== Ttc7a – Tetratricopeptide repeat domain 7A in Rattus norvegicus [A0A0G2JX01] ==

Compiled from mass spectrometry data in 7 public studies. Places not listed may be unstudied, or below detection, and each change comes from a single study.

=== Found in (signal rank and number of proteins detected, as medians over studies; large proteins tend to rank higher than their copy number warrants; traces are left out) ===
NR8383 cells [#3800 of 6000 (1 study)]
kidney [#4400 of 7600 (2 studies, 3900 to 4900)]
bone marrow mesenchymal stromal cells [#4500 of 7300 (1 study)]
INS-1E cells [#7000 of 10000 (1 study)]

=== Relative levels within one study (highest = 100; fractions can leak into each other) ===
fractions of INS-1E cells: nucleus 100, membranes 23, whole 16, cytoplasm 5

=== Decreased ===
angiotumoroid (tumor cells plus microvascular fragments) vs tumor cell spheroid — angiotumoroids of primary rat breast tumor cells co-cultured with adipose-derived microvascular fragments in low-attachment culture vs spheroids of primary rat breast tumor cells grown in low-attachment culture — 2.9x (n=4)

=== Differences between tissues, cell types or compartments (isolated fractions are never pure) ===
nucleus vs total lysate — Rattus norvegicus INS-1E cells — 5.9x higher (n=3)

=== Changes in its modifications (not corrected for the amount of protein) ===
S183 and/or S186 phosphorylation (B4F7D1): aripiprazole vs untreated — differentiated rat L6 myotubes — 2.3x higher (n=4)
S183 and/or S186 phosphorylation (B4F7D1): hyperosmotic stress vs untreated — differentiated rat L6 myotubes — 1.6x lower (n=3)
S690 and/or T693 phosphorylation (B4F7D1): hyperosmotic stress vs untreated — differentiated rat L6 myotubes — 1.9x lower (n=3)
S697 phosphorylation (B4F7D1): hyperosmotic stress vs untreated — differentiated rat L6 myotubes — 2.2x lower (n=3)